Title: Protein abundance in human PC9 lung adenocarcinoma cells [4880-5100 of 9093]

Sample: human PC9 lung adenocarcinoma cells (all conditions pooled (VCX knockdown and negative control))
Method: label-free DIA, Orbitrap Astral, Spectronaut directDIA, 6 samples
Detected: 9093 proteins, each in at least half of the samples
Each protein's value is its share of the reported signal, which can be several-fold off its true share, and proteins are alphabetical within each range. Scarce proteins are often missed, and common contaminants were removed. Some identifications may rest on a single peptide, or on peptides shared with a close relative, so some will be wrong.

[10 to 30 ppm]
{"Id": 10092643, "Protein name": "protein YIPF1"}
{"Id": 10190664, "Protein name": "twisted gastrulation protein homolog 1 precursor"}
{"Id": 109633019, "Protein name": "histone-lysine N-methyltransferase NSD2 isoform 1"}
{"Id": 109702906, "Protein name": "type I inositol 1,4,5-trisphosphate 5-phosphatase"}
{"Id": 110825980, "Protein name": "glioma pathogenesis-related protein 1 precursor"}
{"Id": 113722116, "Protein name": "plexin-A2 precursor"}
{"Id": 115430252, "Protein name": "STE20/SPS1-related proline-alanine-rich protein kinase"}
{"Id": 116256479, "Protein name": "RWD domain-containing protein 4"}
{"Id": 116805342, "Protein name": "zinc finger protein 40"}
{"Id": 117938268, "Protein name": "E2F-associated phosphoprotein"}
{"Id": 11968057, "Protein name": "actin-related protein 6"}
{"Id": 119874213, "Protein name": "heat shock 70 kDa protein 12A"}
{"Id": 119964728, "Protein name": "D-2-hydroxyglutarate dehydrogenase, mitochondrial precursor"}
{"Id": 126012562, "Protein name": "prolow-density lipoprotein receptor-related protein 1 precursor"}
{"Id": 12669915, "Protein name": "transcription factor E2F4"}
{"Id": 126723149, "Protein name": "cactin"}
{"Id": 13376212, "Protein name": "ubiquitin-like modifier-activating enzyme 5 isoform 1"}
{"Id": 13786127, "Protein name": "cdc42 effector protein 4"}
{"Id": 14149702, "Protein name": "E3 ubiquitin-protein ligase RNF167 precursor"}
{"Id": 14150122, "Protein name": "DNA replication complex GINS protein SLD5"}
{"Id": 14249552, "Protein name": "disrupted in renal carcinoma protein 2"}
{"Id": 14251215, "Protein name": "Krueppel-like factor 5"}
{"Id": 148229977, "Protein name": "protein FAM195B"}
{"Id": 148277052, "Protein name": "transmembrane protein 222"}
{"Id": 148596990, "Protein name": "copper homeostasis protein cutC homolog"}
{"Id": 148747574, "Protein name": "Golgi apparatus membrane protein TVP23 homolog B"}
{"Id": 15011844, "Protein name": "selenide, water dikinase 2"}
{"Id": 152963637, "Protein name": "zinc finger protein 787"}
{"Id": 153082752, "Protein name": "interferon regulatory factor 2"}
{"Id": 153791535, "Protein name": "histone acetyltransferase KAT2A"}
{"Id": 153945707, "Protein name": "endothelin-converting enzyme 2 isoform C"}
{"Id": 154146218, "Protein name": "protein EFR3 homolog A"}
{"Id": 154354979, "Protein name": "unconventional myosin-X"}
{"Id": 155030192, "Protein name": "rap1 GTPase-GDP dissociation stimulator 1 isoform 1"}
{"Id": 156231349, "Protein name": "fumarylacetoacetate hydrolase domain-containing protein 2A"}
{"Id": 156415994, "Protein name": "probable U3 small nucleolar RNA-associated protein 11"}
{"Id": 15718704, "Protein name": "caspase-8 isoform A precursor"}
{"Id": 157266317, "Protein name": "serine/threonine-protein kinase ATR"}
{"Id": 157384986, "Protein name": "transducin-like enhancer protein 3 isoform b"}
{"Id": 162809334, "Protein name": "pregnancy zone protein precursor"}
{"Id": 163310725, "Protein name": "ER degradation-enhancing alpha-mannosidase-like protein 3 precursor"}
{"Id": 163644316, "Protein name": "protein SOGA2"}
{"Id": 16418357, "Protein name": "ankyrin repeat domain-containing protein 40"}
{"Id": 169790915, "Protein name": "carbamoyl-phosphate synthase [ammonia], mitochondrial isoform a precursor"}
{"Id": 170763479, "Protein name": "MMS19 nucleotide excision repair protein homolog"}
{"Id": 170784846, "Protein name": "kelch-like protein 7 isoform 1"}
{"Id": 170784867, "Protein name": "tetratricopeptide repeat protein 13 isoform a"}
{"Id": 171542821, "Protein name": "mitochondrial ubiquitin ligase activator of NFKB 1"}
{"Id": 17978477, "Protein name": "vacuolar protein sorting-associated protein 11 homolog"}
{"Id": 17999528, "Protein name": "cytochrome c oxidase subunit 6A1, mitochondrial"}
{"Id": 183227703, "Protein name": "protein MTO1 homolog, mitochondrial isoform c"}
{"Id": 18390344, "Protein name": "ATR-interacting protein isoform 2"}
{"Id": 186928860, "Protein name": "mitochondrial thiamine pyrophosphate carrier"}
{"Id": 187761331, "Protein name": "lymphocyte antigen 6E precursor"}
{"Id": 188219520, "Protein name": "mediator of RNA polymerase II transcription subunit 18"}
{"Id": 188219762, "Protein name": "denticleless protein homolog"}
{"Id": 188497630, "Protein name": "CCR4-NOT transcription complex subunit 11"}
{"Id": 189571650, "Protein name": "N-alpha-acetyltransferase 40"}
{"Id": 190014632, "Protein name": "bifunctional UDP-N-acetylglucosamine 2-epimerase/N-acetylmannosamine kinase isoform 1"}
{"Id": 19557695, "Protein name": "mediator of RNA polymerase II transcription subunit 22 isoform b"}
{"Id": 196114951, "Protein name": "tyrosine-protein phosphatase non-receptor type 12 isoform 1"}
{"Id": 196259770, "Protein name": "peroxisomal biogenesis factor 5 isoform a"}
{"Id": 197382472, "Protein name": "actin filament-associated protein 1 isoform A"}
{"Id": 20149547, "Protein name": "ribosomal protein S6 kinase alpha-1 isoform a"}
{"Id": 20149621, "Protein name": "bifunctional ATP-dependent dihydroxyacetone kinase/FAD-AMP lyase (cyclizing)"}
{"Id": 20270311, "Protein name": "solute carrier family 25 member 46"}
{"Id": 210147552, "Protein name": "protein O-linked-mannose beta-1,2-N-acetylglucosaminyltransferase 1 isoform 1"}
{"Id": 21359854, "Protein name": "geranylgeranyl transferase type-2 subunit beta"}
{"Id": 21361380, "Protein name": "vacuolar-sorting protein SNF8"}
{"Id": 21361709, "Protein name": "regulation of nuclear pre-mRNA domain-containing protein 1A"}
{"Id": 21361716, "Protein name": "Golgi phosphoprotein 3-like"}
{"Id": 21361787, "Protein name": "tetratricopeptide repeat protein 17"}
{"Id": 21362062, "Protein name": "protein LZIC"}
{"Id": 21389545, "Protein name": "sphingomyelin synthase-related protein 1 isoform 2"}
{"Id": 215422366, "Protein name": "death domain-associated protein 6 isoform b"}
{"Id": 215599585, "Protein name": "integrator complex subunit 12"}
{"Id": 217035133, "Protein name": "uncharacterized protein C1orf106 isoform 2"}
{"Id": 21735580, "Protein name": "oxysterol-binding protein-related protein 3 isoform b"}
{"Id": 217416409, "Protein name": "transmembrane protein 17"}
{"Id": 22091452, "Protein name": "apolipoprotein M isoform 1"}
{"Id": 223005950, "Protein name": "SH3KBP1-binding protein 1"}
{"Id": 223029519, "Protein name": "conserved oligomeric Golgi complex subunit 2 isoform 2"}
{"Id": 224809316, "Protein name": "G-protein coupled receptor 56 isoform a precursor"}
{"Id": 225545550, "Protein name": "telomere length regulation protein TEL2 homolog"}
{"Id": 225690489, "Protein name": "tight junction-associated protein 1 isoform a"}
{"Id": 226443152, "Protein name": "alpha/beta hydrolase domain-containing protein 14B isoform 1"}
{"Id": 229577418, "Protein name": "zinc transporter ZIP11 isoform 2"}
{"Id": 231573214, "Protein name": "E3 ubiquitin-protein ligase listerin"}
{"Id": 23510348, "Protein name": "tyrosyl-DNA phosphodiesterase 2"}
{"Id": 24308073, "Protein name": "tyrosine-protein phosphatase non-receptor type 23"}
{"Id": 24308334, "Protein name": "constitutive coactivator of peroxisome proliferator-activated receptor gamma"}
{"Id": 24308436, "Protein name": "methionine--tRNA ligase, mitochondrial precursor"}
{"Id": 24430139, "Protein name": "RNA polymerase II-associated protein 1"}
{"Id": 25453484, "Protein name": "ubiquinone biosynthesis protein COQ7 homolog isoform 1"}
{"Id": 256017163, "Protein name": "MAX gene-associated protein isoform 1"}
{"Id": 257196142, "Protein name": "piezo-type mechanosensitive ion channel component 1"}
{"Id": 264681563, "Protein name": "xaa-Pro aminopeptidase 1 isoform 1"}
{"Id": 268834192, "Protein name": "beta-glucuronidase precursor"}
{"Id": 269847416, "Protein name": "major facilitator superfamily domain-containing protein 1 isoform 1"}
{"Id": 270132929, "Protein name": "ras-responsive element-binding protein 1 isoform 2"}
{"Id": 27363457, "Protein name": "uncharacterized aarF domain-containing protein kinase 4 isoform a"}
{"Id": 27436883, "Protein name": "ETS homologous factor isoform 2"}
{"Id": 27544933, "Protein name": "graves disease carrier protein"}
{"Id": 27735047, "Protein name": "DCN1-like protein 3"}
{"Id": 27765096, "Protein name": "CMP-N-acetylneuraminate-beta-galactosamide-alpha-2,3-sialyltransferase 1"}
{"Id": 282399147, "Protein name": "uncharacterized protein C1orf172"}
{"Id": 285026520, "Protein name": "TATA-box-binding protein isoform 2"}
{"Id": 288541299, "Protein name": "protein NOXP20"}
{"Id": 289177074, "Protein name": "ribonucleoside-diphosphate reductase subunit M2 B isoform 2"}
{"Id": 291490683, "Protein name": "nuclear receptor coactivator 3 isoform c"}
{"Id": 293332585, "Protein name": "tyrosine-protein kinase SYK isoform 1"}
{"Id": 294345407, "Protein name": "roundabout homolog 1 isoform b"}
{"Id": 29789403, "Protein name": "PDZ domain-containing protein 8"}
{"Id": 30089916, "Protein name": "phosphofurin acidic cluster sorting protein 1"}
{"Id": 30089935, "Protein name": "transmembrane protein 132A isoform a precursor"}
{"Id": 302058256, "Protein name": "protein FAM65A isoform 2"}
{"Id": 304435905, "Protein name": "putative GTP-binding protein 6"}
{"Id": 308818195, "Protein name": "dihydropyrimidinase-related protein 2 isoform 1"}
{"Id": 31083053, "Protein name": "protein CLN8"}
{"Id": 31083344, "Protein name": "C-X-C chemokine receptor type 7"}
{"Id": 311771772, "Protein name": "PDZ and LIM domain protein 2 isoform 2"}
{"Id": 31317274, "Protein name": "WD repeat-containing protein 20 isoform 1"}
{"Id": 313747521, "Protein name": "homeobox protein TGIF2"}
{"Id": 31542528, "Protein name": "adaptin ear-binding coat-associated protein 1"}
{"Id": 31542652, "Protein name": "coiled-coil domain-containing protein 94"}
{"Id": 31542713, "Protein name": "MOSC domain-containing protein 2, mitochondrial precursor"}
{"Id": 31881740, "Protein name": "solute carrier family 12 member 9 isoform 1"}
{"Id": 32307154, "Protein name": "chemokine-like factor isoform b"}
{"Id": 325197106, "Protein name": "conserved oligomeric Golgi complex subunit 3"}
{"Id": 33598946, "Protein name": "1-phosphatidylinositol 4,5-bisphosphate phosphodiesterase gamma-1 isoform b"}
{"Id": 33667117, "Protein name": "MICAL-like protein 2"}
{"Id": 340545556, "Protein name": "FYN-binding protein isoform 3"}
{"Id": 34147522, "Protein name": "chaperone activity of bc1 complex-like, mitochondrial"}
{"Id": 355330276, "Protein name": "ubiquitin carboxyl-terminal hydrolase 15 isoform 1"}
{"Id": 359718934, "Protein name": "GDP-mannose 4,6 dehydratase isoform 2"}
{"Id": 366039979, "Protein name": "E3 ubiquitin-protein ligase RNF213 isoform 3"}
{"Id": 371502087, "Protein name": "protein Wnt-5a isoform 2 precursor"}
{"Id": 37596297, "Protein name": "cyclin-dependent kinase-like 1"}
{"Id": 380254499, "Protein name": "cytochrome c oxidase assembly protein COX14"}
{"Id": 38569417, "Protein name": "alanine--tRNA ligase, mitochondrial"}
{"Id": 38570135, "Protein name": "mitogen-activated protein kinase kinase kinase kinase 5"}
{"Id": 38683799, "Protein name": "ankyrin repeat domain-containing protein 13A"}
{"Id": 387157878, "Protein name": "nuclear factor NF-kappa-B p100 subunit isoform b"}
{"Id": 388240806, "Protein name": "ribonuclease P protein subunit p38"}
{"Id": 390979647, "Protein name": "beta/gamma crystallin domain-containing protein 3"}
{"Id": 393290873, "Protein name": "ankyrin repeat domain-containing protein 46 isoform 1"}
{"Id": 397138843, "Protein name": "uncharacterized protein C1orf167"}
{"Id": 40217790, "Protein name": "zinc finger protein 512 isoform a"}
{"Id": 40254982, "Protein name": "protein FAM107B"}
{"Id": 40255109, "Protein name": "grpE protein homolog 2, mitochondrial precursor"}
{"Id": 40316941, "Protein name": "androgen-induced gene 1 protein"}
{"Id": 40538799, "Protein name": "ubiquilin-4"}
{"Id": 410110902, "Protein name": "syntaxin-10 isoform 3"}
{"Id": 41281398, "Protein name": "leucine-rich repeat protein SHOC-2 isoform 1"}
{"Id": 41393563, "Protein name": "kinesin-like protein KIF1B isoform b"}
{"Id": 42560223, "Protein name": "recombining binding protein suppressor of hairless isoform 4"}
{"Id": 426214090, "Protein name": "serine/Arginine-related protein 53 isoform 1"}
{"Id": 442796450, "Protein name": "methyl-CpG-binding domain protein 4 isoform 2"}
{"Id": 4502169, "Protein name": "NEDD8-activating enzyme E1 regulatory subunit isoform a"}
{"Id": 4502327, "Protein name": "methylglutaconyl-CoA hydratase, mitochondrial precursor"}
{"Id": 4502613, "Protein name": "cyclin-A2"}
{"Id": 4505705, "Protein name": "astrocytic phosphoprotein PEA-15"}
{"Id": 4505815, "Protein name": "phosphatidylinositol 4-phosphate 5-kinase type-1 alpha isoform 2"}
{"Id": 4505995, "Protein name": "protein phosphatase 1B isoform 1"}
{"Id": 4506265, "Protein name": "prostaglandin G/H synthase 2 precursor"}
{"Id": 4506589, "Protein name": "RNA 3'-terminal phosphate cyclase isoform b"}
{"Id": 4507705, "Protein name": "pleckstrin homology-like domain family A member 2"}
{"Id": 4507917, "Protein name": "wee1-like protein kinase isoform 1"}
{"Id": 4557791, "Protein name": "sialidase-1 precursor"}
{"Id": 46049063, "Protein name": "exportin-6 isoform 2"}
{"Id": 46049114, "Protein name": "kinesin-like protein KIF20B"}
{"Id": 46094070, "Protein name": "mitotic-spindle organizing protein 2B"}
{"Id": 46370082, "Protein name": "transcription factor 12 isoform a"}
{"Id": 46852392, "Protein name": "chromobox protein homolog 6"}
{"Id": 47078276, "Protein name": "choline kinase alpha isoform a"}
{"Id": 47578099, "Protein name": "selenoprotein N isoform 1 precursor"}
{"Id": 4759208, "Protein name": "serine/threonine-protein kinase TAO2 isoform 2"}
{"Id": 4826870, "Protein name": "nucleobindin-2 precursor"}
{"Id": 48762920, "Protein name": "6-phosphofructokinase, liver type"}
{"Id": 49574532, "Protein name": "glycogen synthase kinase-3 alpha"}
{"Id": 498917186, "Protein name": "proline-rich AKT1 substrate 1 isoform b"}
{"Id": 507834142, "Protein name": "glycosyltransferase 8 domain-containing protein 1"}
{"Id": 51100978, "Protein name": "protein tweety homolog 3"}
{"Id": 52627149, "Protein name": "telomeric repeat-binding factor 2-interacting protein 1"}
{"Id": 5453746, "Protein name": "5-formyltetrahydrofolate cyclo-ligase isoform a"}
{"Id": 5454048, "Protein name": "semaphorin-3C precursor"}
{"Id": 55770870, "Protein name": "lethal(3)malignant brain tumor-like protein 3 isoform a"}
{"Id": 55956916, "Protein name": "unconventional myosin-Ie"}
{"Id": 56549656, "Protein name": "uncharacterized protein C18orf25 isoform b"}
{"Id": 56713254, "Protein name": "kynurenine--oxoglutarate transaminase 3 isoform 1"}
{"Id": 58082085, "Protein name": "peptidase M20 domain-containing protein 2"}
{"Id": 58532584, "Protein name": "C1GALT1-specific chaperone 1"}
{"Id": 5902122, "Protein name": "spectrin beta chain, non-erythrocytic 2"}
{"Id": 6005842, "Protein name": "proline synthase co-transcribed bacterial homolog protein"}
{"Id": 6005882, "Protein name": "serine protease 23 precursor"}
{"Id": 61098457, "Protein name": "NHL repeat-containing protein 3 isoform a precursor"}
{"Id": 62632750, "Protein name": "probable phospholipid-transporting ATPase IF"}
{"Id": 63497679, "Protein name": "uncharacterized protein C1orf131"}
{"Id": 66932902, "Protein name": "sterol regulatory element-binding protein cleavage-activating protein"}
{"Id": 66932984, "Protein name": "folylpolyglutamate synthase, mitochondrial isoform a precursor"}
{"Id": 68299770, "Protein name": "uncharacterized protein C3orf17"}
{"Id": 6912268, "Protein name": "ADP-ribosylation factor-like protein 2-binding protein"}
{"Id": 6912666, "Protein name": "sialin"}
{"Id": 71051616, "Protein name": "uroporphyrinogen decarboxylase"}
{"Id": 71061468, "Protein name": "centromere-associated protein E"}
{"Id": 7110715, "Protein name": "SEC14-like protein 2 isoform 1"}
{"Id": 7657326, "Protein name": "male-enhanced antigen 1"}
{"Id": 7661548, "Protein name": "methylmalonic aciduria and homocystinuria type D protein, mitochondrial"}
{"Id": 7661556, "Protein name": "probable tRNA pseudouridine synthase 2"}
{"Id": 7661690, "Protein name": "coiled-coil domain-containing protein 9"}
{"Id": 7662150, "Protein name": "glycosaminoglycan xylosylkinase"}
{"Id": 7662310, "Protein name": "FERM, RhoGEF and pleckstrin domain-containing protein 2"}
{"Id": 7705375, "Protein name": "zinc finger and BTB domain-containing protein 7A"}
{"Id": 7705592, "Protein name": "mediator of RNA polymerase II transcription subunit 31"}
{"Id": 7705720, "Protein name": "protein MEMO1 isoform 1"}
{"Id": 80978930, "Protein name": "arf-GAP with GTPase, ANK repeat and PH domain-containing protein 1 isoform 1"}
{"Id": 87298840, "Protein name": "alkylated DNA repair protein alkB homolog 1"}
{"Id": 8923557, "Protein name": "glucose-induced degradation protein 8 homolog"}
{"Id": 90903231, "Protein name": "huntingtin"}
{"Id": 9506437, "Protein name": "protein Mis18-alpha"}
{"Id": 9945320, "Protein name": "cyclin-L1"}